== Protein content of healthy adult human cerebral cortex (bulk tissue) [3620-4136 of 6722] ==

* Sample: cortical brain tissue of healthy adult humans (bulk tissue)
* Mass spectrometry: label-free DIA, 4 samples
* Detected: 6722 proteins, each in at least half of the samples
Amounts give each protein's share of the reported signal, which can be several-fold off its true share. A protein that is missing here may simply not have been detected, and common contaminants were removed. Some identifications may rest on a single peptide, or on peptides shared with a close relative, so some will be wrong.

* ARGLU1 [8.7 ppm]
* OS9 [8.7 ppm]
* MEGF8 [8.7 ppm]
* EIF4A3 [8.7 ppm]
* LGALS7 [8.7 ppm]
* TUSC3 [8.7 ppm]
* CSPG4 [8.7 ppm]
* ENKUR [8.7 ppm]
* CLEC14A [8.7 ppm]
* RRAGA [8.7 ppm]
* RHOT2 [8.6 ppm]
* WDFY3 [8.6 ppm]
* MLST8 [8.6 ppm]
* PHACTR3 [8.6 ppm]
* PTPRC [8.6 ppm]
* PACC1 [8.6 ppm]
* USP32 [8.6 ppm]
* BRAF [8.6 ppm]
* TSPAN14 [8.6 ppm]
* ANP32E [8.6 ppm]
* MARS2 [8.6 ppm]
* ADA [8.6 ppm]
* TECPR1 [8.6 ppm]
* CCDC177 [8.6 ppm]
* RAB33A [8.6 ppm]
* ARL1 [8.6 ppm]
* SGCE [8.6 ppm]
* MRPL38 [8.6 ppm]
* ACIN1 [8.6 ppm]
* SLC39A7 [8.6 ppm]
* SOS1 [8.6 ppm]
* NOCT [8.6 ppm]
* TFB1M [8.6 ppm]
* RTF1 [8.6 ppm]
* ECM1 [8.5 ppm]
* DCAF6 [8.5 ppm]
* SNX30 [8.5 ppm]
* CYP27A1 [8.5 ppm]
* BZW1 [8.5 ppm]
* SLC39A12 [8.5 ppm]
* SORCS2 [8.5 ppm]
* CPNE9 [8.5 ppm]
* SUN2 [8.5 ppm]
* GALT [8.5 ppm]
* CLEC3B [8.5 ppm]
* C1QA [8.5 ppm]
* PRKN [8.5 ppm]
* PPP6C [8.5 ppm]
* DAP3 [8.5 ppm]
* IGHV4-61/IGHV4-39/IGHV4-59/… [8.4 ppm]
* DNPH1 [8.4 ppm]
* HMGB3 [8.4 ppm]
* TCEAL4 [8.4 ppm]
* USP4 [8.4 ppm]
* MPC1 [8.4 ppm]
* IGF2R [8.4 ppm]
* RNF126 [8.4 ppm]
* KCMF1 [8.4 ppm]
* KIFBP [8.4 ppm]
* SLC29A1 [8.4 ppm]
* PITPNM1 [8.4 ppm]
* ATE1 [8.4 ppm]
* SUPT5H [8.4 ppm]
* PDLIM1 [8.4 ppm]
* ATAT1 [8.4 ppm]
* RBSN [8.4 ppm]
* USP39 [8.4 ppm]
* MLYCD [8.3 ppm]
* LRRFIP2 [8.3 ppm]
* PLCH2 [8.3 ppm]
* TMUB1 [8.3 ppm]
* RAB3IP [8.3 ppm]
* PSMB2 [8.3 ppm]
* OSCP1 [8.3 ppm]
* HIF1AN [8.3 ppm]
* CIAO1 [8.3 ppm]
* FHIP2A [8.3 ppm]
* TMEM205 [8.3 ppm]
* RAB37 [8.3 ppm]
* MRPL54 [8.3 ppm]
* MRPS22 [8.3 ppm]
* VPS35L [8.3 ppm]
* CNTN4 [8.2 ppm]
* SLC16A2 [8.2 ppm]
* NCKIPSD [8.2 ppm]
* UMPS [8.2 ppm]
* KAZN [8.2 ppm]
* PPFIA1 [8.2 ppm]
* PCNA [8.2 ppm]
* COBLL1 [8.2 ppm]
* ASPHD2 [8.2 ppm]
* FAM234A [8.2 ppm]
* TRIM32 [8.2 ppm]
* UBL4A [8.2 ppm]
* SCIN [8.2 ppm]
* NUDCD1 [8.2 ppm]
* SCPEP1 [8.2 ppm]
* UNC5C [8.2 ppm]
* ARHGAP23 [8.1 ppm]
* XPNPEP3 [8.1 ppm]
* PRPF3 [8.1 ppm]
* TMEM11 [8.1 ppm]
* RANBP6 [8.1 ppm]
* HSPG2 [8.1 ppm]
* SELENOH [8.1 ppm]
* FAM185A [8.1 ppm]
* BCAP31 [8.1 ppm]
* TTBK1 [8.1 ppm]
* XRN2 [8.1 ppm]
* FOLR2 [8.1 ppm]
* ANKRD13D [8.1 ppm]
* NAA35 [8.1 ppm]
* TGFBRAP1 [8.1 ppm]
* BCAP29 [8.1 ppm]
* DAGLB [8.1 ppm]
* SSTR2 [8.1 ppm]
* NRDC [8.1 ppm]
* DOCK10 [8.1 ppm]
* PRPF4 [8.1 ppm]
* PREX1 [8.1 ppm]
* PLXDC1 [8.1 ppm]
* FUBP3 [8.1 ppm]
* FARP1 [8.1 ppm]
* PPFIA2 [8.1 ppm]
* FLII [8 ppm]
* S100A2 [8 ppm]
* NIBAN2 [8 ppm]
* CLIC1 [8 ppm]
* MICU1 [8 ppm]
* HNRNPLL [8 ppm]
* MOCS2 [8 ppm]
* GDPGP1 [8 ppm]
* TPD52L1 [8 ppm]
* PPM1L [8 ppm]
* NOP58 [8 ppm]
* USP24 [8 ppm]
* KPNA6 [8 ppm]
* TMEM132B [8 ppm]
* EIF3K [8 ppm]
* WASH3P/WASH2P [8 ppm]
* CIT [8 ppm]
* RAB11FIP5 [8 ppm]
* MRPL19 [8 ppm]
* DGUOK [7.9 ppm]
* TRAPPC6B [7.9 ppm]
* CALCRL [7.9 ppm]
* NT5DC3 [7.9 ppm]
* EIF3L [7.9 ppm]
* MRPS23 [7.9 ppm]
* UPF2 [7.9 ppm]
* CYTH2 [7.9 ppm]
* ANKS1B [7.9 ppm]
* ANAPC7 [7.9 ppm]
* HEATR5B [7.9 ppm]
* CHRM1 [7.9 ppm]
* WBP11 [7.9 ppm]
* ZDHHC20 [7.9 ppm]
* RABEPK [7.9 ppm]
* ACOX3 [7.9 ppm]
* ADCY9 [7.9 ppm]
* IVNS1ABP [7.9 ppm]
* GSTZ1 [7.9 ppm]
* SAR1B [7.9 ppm]
* TNS3 [7.9 ppm]
* ATP13A2 [7.9 ppm]
* CACNB1 [7.8 ppm]
* AGTPBP1 [7.8 ppm]
* VPS13D [7.8 ppm]
* CD2AP [7.8 ppm]
* PSMD11 [7.8 ppm]
* CLNS1A [7.8 ppm]
* DHX29 [7.8 ppm]
* GFPT1 [7.8 ppm]
* NPEPL1 [7.8 ppm]
* GALK2 [7.8 ppm]
* TMEM35A [7.8 ppm]
* CPSF1 [7.8 ppm]
* GSPT2 [7.8 ppm]
* DHODH [7.8 ppm]
* CYBC1 [7.8 ppm]
* TMEFF1 [7.8 ppm]
* RAD21 [7.7 ppm]
* EMC8 [7.7 ppm]
* CFDP1 [7.7 ppm]
* DGKZ [7.7 ppm]
* PPEF1 [7.7 ppm]
* SLC7A10 [7.7 ppm]
* UCHL3 [7.7 ppm]
* TTC5 [7.7 ppm]
* ATP11A [7.7 ppm]
* PPP1R1A [7.7 ppm]
* TSPAN6 [7.7 ppm]
* OSGEPL1 [7.7 ppm]
* ILKAP [7.7 ppm]
* ZMYND8 [7.7 ppm]
* LHFPL4 [7.7 ppm]
* CRACD [7.7 ppm]
* C1QTNF4 [7.6 ppm]
* NUP107 [7.6 ppm]
* UNC5B [7.6 ppm]
* MRPL16 [7.6 ppm]
* H1-5 [7.6 ppm]
* GPC4 [7.6 ppm]
* SQSTM1 [7.6 ppm]
* SLC46A1 [7.6 ppm]
* TMEM63B [7.6 ppm]
* SIGMAR1 [7.6 ppm]
* CDC42BPA [7.6 ppm]
* GTF2A1 [7.6 ppm]
* DPYS [7.6 ppm]
* SPTLC2 [7.6 ppm]
* MRPL40 [7.6 ppm]
* CPNE7 [7.6 ppm]
* HPF1 [7.6 ppm]
* PRPF6 [7.6 ppm]
* PLG [7.6 ppm]
* IGHV1-46 [7.6 ppm]
* CHP1 [7.6 ppm]
* LYSMD2 [7.6 ppm]
* LAMC3 [7.6 ppm]
* BSDC1 [7.6 ppm]
* ATP6AP2 [7.5 ppm]
* NCOA5 [7.5 ppm]
* CCDC9 [7.5 ppm]
* RBX1 [7.5 ppm]
* IGHV3-30/IGHV3-30-5 [7.5 ppm]
* LZIC [7.5 ppm]
* SMAD2 [7.5 ppm]
* AAMP [7.5 ppm]
* GPNMB [7.5 ppm]
* RASA2 [7.5 ppm]
* NUP50 [7.5 ppm]
* CERS1 [7.5 ppm]
* HARS2 [7.5 ppm]
* UACA [7.5 ppm]
* NUP98 [7.5 ppm]
* OPTN [7.5 ppm]
* HACD2 [7.5 ppm]
* FAM171B [7.4 ppm]
* SART1 [7.4 ppm]
* SYT12 [7.4 ppm]
* TCHH [7.4 ppm]
* CDH24 [7.4 ppm]
* LMF1 [7.4 ppm]
* SNRNP40 [7.4 ppm]
* SNX17 [7.4 ppm]
* TMED1 [7.4 ppm]
* JPH1 [7.4 ppm]
* TLE4 [7.4 ppm]
* APBA2 [7.4 ppm]
* NDE1 [7.4 ppm]
* COLEC12 [7.4 ppm]
* CORO6 [7.4 ppm]
* ZFYVE27 [7.4 ppm]
* SERPINB7 [7.3 ppm]
* VPS16 [7.3 ppm]
* LRRC8B [7.3 ppm]
* PRRC2A [7.3 ppm]
* VPS26C [7.3 ppm]
* LAMTOR1 [7.3 ppm]
* MAIP1 [7.3 ppm]
* UBXN7 [7.3 ppm]
* ZC3HAV1 [7.3 ppm]
* MRPS9 [7.3 ppm]
* DGKA [7.3 ppm]
* FAM120C [7.3 ppm]
* FKBP9 [7.2 ppm]
* RB1CC1 [7.2 ppm]
* SCD [7.2 ppm]
* ITIH5 [7.2 ppm]
* SEMA4B [7.2 ppm]
* TBC1D9B [7.2 ppm]
* IGHV3OR16-12 [7.2 ppm]
* HBG1 [7.2 ppm]
* WDR5 [7.2 ppm]
* PPIE [7.2 ppm]
* IGKV1-5 [7.2 ppm]
* TAX1BP1 [7.2 ppm]
* ATG4C [7.2 ppm]
* CA10 [7.2 ppm]
* ARFGAP3 [7.2 ppm]
* LBR [7.2 ppm]
* ISG15 [7.2 ppm]
* MGRN1 [7.1 ppm]
* CSRP3 [7.1 ppm]
* LRFN3 [7.1 ppm]
* SCRIB [7.1 ppm]
* VPS8 [7.1 ppm]
* PLPPR4 [7.1 ppm]
* SLC39A11 [7.1 ppm]
* NTRK3 [7.1 ppm]
* CSTF1 [7.1 ppm]
* NDUFB5 [7.1 ppm]
* LINGO2 [7.1 ppm]
* SPAST [7.1 ppm]
* GMPR [7.1 ppm]
* TP53BP1 [7.1 ppm]
* MTMR6 [7.1 ppm]
* CTNNA3 [7.1 ppm]
* ZFAND2B [7.1 ppm]
* LRBA [7.1 ppm]
* MTFR1L [7.1 ppm]
* CCDC43 [7.1 ppm]
* SNW1 [7.1 ppm]
* TBC1D22A [7.1 ppm]
* MRPS7 [7.1 ppm]
* ALKBH4 [7.1 ppm]
* MTARC1 [7.1 ppm]
* IRF3 [7.1 ppm]
* DHX36 [7.1 ppm]
* STK11 [7.1 ppm]
* TMEM119 [7 ppm]
* DYNLT1 [7 ppm]
* ZNF428 [7 ppm]
* REEP3 [7 ppm]
* EIF2A [7 ppm]
* DNAJB12 [7 ppm]
* ATP6V1G1 [7 ppm]
* SCAF4 [7 ppm]
* PURG [7 ppm]
* NSMF [7 ppm]
* ADCY4 [7 ppm]
* VASN [7 ppm]
* MRPL14 [7 ppm]
* CHMP1B [7 ppm]
* PTGS1 [6.9 ppm]
* GTF2F1 [6.9 ppm]
* SLC38A2 [6.9 ppm]
* PDIA2 [6.9 ppm]
* STK3 [6.9 ppm]
* OSBP2 [6.9 ppm]
* QNG1 [6.9 ppm]
* TRAM1 [6.9 ppm]
* NUP88 [6.9 ppm]
* FOXK1 [6.9 ppm]
* PDCD5 [6.9 ppm]
* SYNJ2 [6.9 ppm]
* IK [6.9 ppm]
* LRG1 [6.9 ppm]
* TM9SF4 [6.9 ppm]
* MT-ND4 [6.9 ppm]
* ALG5 [6.9 ppm]
* ITIH1 [6.9 ppm]
* CRELD2 [6.9 ppm]
* CTSC [6.9 ppm]
* MAN2A2 [6.9 ppm]
* COX7C [6.9 ppm]
* UVRAG [6.9 ppm]
* RNPS1 [6.9 ppm]
* SUGP1 [6.9 ppm]
* SLC25A42 [6.9 ppm]
* PPM1K [6.9 ppm]
* FKBP8 [6.9 ppm]
* IGFBP7 [6.8 ppm]
* ATP6V1F [6.8 ppm]
* CCDC136 [6.8 ppm]
* PCBD1 [6.8 ppm]
* RIMOC1 [6.8 ppm]
* IP6K1 [6.8 ppm]
* PTPRJ [6.8 ppm]
* CSTF2 [6.8 ppm]
* AMZ2 [6.8 ppm]
* SYNPO2 [6.8 ppm]
* TRAF2 [6.8 ppm]
* OPHN1 [6.8 ppm]
* BANF1 [6.8 ppm]
* CDS1 [6.8 ppm]
* ABCD3 [6.8 ppm]
* SLTM [6.8 ppm]
* THEMIS [6.8 ppm]
* CHML [6.8 ppm]
* TSPAN9 [6.8 ppm]
* LUC7L3 [6.8 ppm]
* MYCL/MYCLP1 [6.7 ppm]
* SHMT1 [6.7 ppm]
* LAMTOR4 [6.7 ppm]
* VSTM2A [6.7 ppm]
* DIAPH1 [6.7 ppm]
* CACNB2 [6.7 ppm]
* LLGL2 [6.7 ppm]
* MRPL4 [6.7 ppm]
* EFR3A [6.7 ppm]
* ABHD17A [6.7 ppm]
* PPTC7 [6.7 ppm]
* SEPSECS [6.7 ppm]
* ANTXR1 [6.7 ppm]
* DECR2 [6.7 ppm]
* ALG9 [6.7 ppm]
* APBB2 [6.7 ppm]
* NKRF [6.7 ppm]
* RPRD2 [6.7 ppm]
* MAGOH/MAGOHB [6.7 ppm]
* SAMHD1 [6.7 ppm]
* PKP4 [6.7 ppm]
* TCERG1 [6.7 ppm]
* HLA-DRA [6.6 ppm]
* COL6A3 [6.6 ppm]
* HRG [6.6 ppm]
* SERPINH1 [6.6 ppm]
* COQ10B [6.6 ppm]
* GRM7 [6.6 ppm]
* ERLIN1 [6.6 ppm]
* FAM136A [6.6 ppm]
* TMED8 [6.6 ppm]
* MANF [6.6 ppm]
* RAB22A [6.6 ppm]
* TAP2 [6.6 ppm]
* UQCRB [6.6 ppm]
* RBP4 [6.6 ppm]
* AGO3 [6.6 ppm]
* TPMT [6.6 ppm]
* RNF20 [6.6 ppm]
* SNAP29 [6.6 ppm]
* USP11 [6.6 ppm]
* PLD2 [6.6 ppm]
* ICAM1 [6.6 ppm]
* RIPOR1 [6.6 ppm]
* ALG2 [6.5 ppm]
* COG1 [6.5 ppm]
* CHKB [6.5 ppm]
* ATG2A [6.5 ppm]
* CYB5A [6.5 ppm]
* GATB [6.5 ppm]
* PPCS [6.5 ppm]
* MRPS18A [6.5 ppm]
* AGPAT5 [6.5 ppm]
* EPB41 [6.5 ppm]
* LSM6 [6.5 ppm]
* LRFN5 [6.5 ppm]
* CD109 [6.5 ppm]
* HCCS [6.5 ppm]
* RASA3 [6.5 ppm]
* PIEZO1 [6.5 ppm]
* ADARB1 [6.5 ppm]
* DAB2 [6.5 ppm]
* TRAPPC13 [6.5 ppm]
* RCAN1 [6.5 ppm]
* EPHA5 [6.5 ppm]
* AKR7A3 [6.5 ppm]
* PLXND1 [6.5 ppm]
* YARS2 [6.5 ppm]
* SCRN3 [6.5 ppm]
* CISD3 [6.4 ppm]
* KLHL4 [6.4 ppm]
* SRSF10 [6.4 ppm]
* USP46 [6.4 ppm]
* SERPINF2 [6.4 ppm]
* SDF2L1 [6.4 ppm]
* DCX [6.4 ppm]
* LSM12 [6.4 ppm]
* PSMD5 [6.4 ppm]
* LEPR [6.4 ppm]
* PKIG [6.4 ppm]
* PDE8A [6.4 ppm]
* SLAIN1 [6.4 ppm]
* SDC4 [6.4 ppm]
* ADGRB1 [6.4 ppm]
* C1S [6.4 ppm]
* ATXN2 [6.4 ppm]
* GEMIN5 [6.4 ppm]
* PYCR3 [6.4 ppm]
* MRPL45 [6.4 ppm]
* ATG12 [6.4 ppm]
* KIF9 [6.4 ppm]
* FA2H [6.4 ppm]
* LRTM2 [6.4 ppm]
* FLAD1 [6.4 ppm]
* APCS [6.3 ppm]
* COX20 [6.3 ppm]
* SKIC3 [6.3 ppm]
* SNRPC [6.3 ppm]
* MYO1C [6.3 ppm]
* NDUFA5 [6.3 ppm]
* DCC [6.3 ppm]
* GIMAP1 [6.3 ppm]
* ARHGEF37 [6.3 ppm]
* TRAPPC1 [6.3 ppm]
* UBE3C [6.3 ppm]
* NDUFAF1 [6.3 ppm]
* SMARCE1 [6.3 ppm]
* TAX1BP3 [6.3 ppm]
* TXNDC15 [6.3 ppm]
* TTC9 [6.3 ppm]
* GPC6 [6.3 ppm]
* FILIP1L [6.3 ppm]
* DPY19L1 [6.3 ppm]
* ZFYVE16 [6.3 ppm]
* FIG4 [6.3 ppm]
* EMC10 [6.3 ppm]
* AGFG2 [6.3 ppm]
* NMRAL1 [6.3 ppm]
* PRPSAP1 [6.3 ppm]
* AQR [6.3 ppm]
* UBE2J1 [6.3 ppm]
* OGFR [6.3 ppm]
* RETREG1 [6.3 ppm]
* RANBP2 [6.2 ppm]
* CAMSAP2 [6.2 ppm]
* EML4 [6.2 ppm]
* PHLPP1 [6.2 ppm]
* SHISA7 [6.2 ppm]
* PSMD12 [6.2 ppm]
* PIK3CB [6.2 ppm]
* KCTD20 [6.2 ppm]
* ADAM15 [6.2 ppm]
* SAFB2 [6.2 ppm]
* SUSD5 [6.2 ppm]
* ACAD11 [6.2 ppm]
* CSMD3 [6.2 ppm]
* FAM120B [6.2 ppm]
* MON1A [6.2 ppm]
* CELF1 [6.2 ppm]
* PGAP4 [6.2 ppm]
* ANKRD44 [6.2 ppm]
* PTPN5 [6.2 ppm]
* SCN1A [6.2 ppm]
* MCRIP1 [6.2 ppm]